CD200 – CD200 molecule, Macaca fascicularis [A0A2K5TQR9]

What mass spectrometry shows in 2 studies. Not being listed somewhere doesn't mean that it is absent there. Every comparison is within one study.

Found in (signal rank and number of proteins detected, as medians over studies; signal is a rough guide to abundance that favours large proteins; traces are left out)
• cerebral cortex — rank 530 of 5300 (1 study)
• spinal cord — rank 1600 of 5200 (1 study)

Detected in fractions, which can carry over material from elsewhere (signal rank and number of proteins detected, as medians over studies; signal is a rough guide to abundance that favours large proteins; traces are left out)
• cerebral cortex, synaptosomes — rank 1300 of 7900 (1 study)